== Ixodes ricinus V5I1U7 (Putative tropomyosin) ==

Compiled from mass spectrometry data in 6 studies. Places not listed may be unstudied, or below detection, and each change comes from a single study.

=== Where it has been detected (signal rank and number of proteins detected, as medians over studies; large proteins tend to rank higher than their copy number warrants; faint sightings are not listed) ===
eggs  rank 30 of 210 (1 study)
midgut  rank 98 of 620 (4 studies, 20 to 210)
hemocytes  rank 120 of 220 (1 study)

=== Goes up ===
4 days after detachment vs unfed [midgut of adult female Ixodes ricinus ticks]: 2.7× (n=3)
6 days after detachment vs unfed [midgut of adult female Ixodes ricinus ticks]: 2.2× (n=3)
11 days after detachment vs unfed [midgut of adult female Ixodes ricinus ticks]: 2.2× (n=3)

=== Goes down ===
arginine kinase RNAi knockdown vs GFP control RNAi [egg clutches of Ixodes ricinus females]: 31× (n=3)